# Felis catus RPL30 (Large ribosomal subunit protein eL30)

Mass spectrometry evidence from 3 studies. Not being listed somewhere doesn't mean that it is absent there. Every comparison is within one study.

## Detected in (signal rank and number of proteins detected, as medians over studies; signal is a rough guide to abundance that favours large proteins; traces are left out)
- skeletal muscle — #880 of 2100 (1 study)
- connective tissue — #830 of 1800 (1 study)
- renal cortex — #1200 of 2600 (1 study)
- renal medulla — #1200 of 2400 (1 study)
- oocytes — #1600 of 3200 (1 study)